## Plasmodium falciparum PF3D7_0416400, histone acetyltransferase

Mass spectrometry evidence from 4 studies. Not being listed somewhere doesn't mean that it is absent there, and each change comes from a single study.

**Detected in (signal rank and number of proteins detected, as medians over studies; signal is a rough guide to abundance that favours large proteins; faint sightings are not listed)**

cultured cells (Plasmodium falciparum with Homo sapiens)  #610 of 2500 (1 study)
gametocytes  #1500 of 4300 (1 study)
cultured cells  #1600 of 3800 (2 studies, 1500 to 1600)
asexual blood stage (Plasmodium falciparum with Homo sapiens)  #2000 of 5900 (1 study)